7-HDoHE

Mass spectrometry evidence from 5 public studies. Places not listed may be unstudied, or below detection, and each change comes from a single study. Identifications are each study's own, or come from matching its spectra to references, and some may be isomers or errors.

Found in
  blood plasma (Homo sapiens) — 1 study
  heart (Mus musculus) — 1 study
  lung (Mus musculus) — 1 study
  blood plasma (Mus musculus) — 1 study
  colon (Rattus norvegicus) — 1 study
  blood plasma (Rattus norvegicus) — 1 study

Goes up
  low-dose TP-252 vs control diet, in blood plasma of male F344 Pirc rats: 2× (n=7)

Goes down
  high-dose TP-252 plus naproxen vs control diet, in tumor-adjacent normal colon of male F344 Pirc rats: 1.8× (n=7)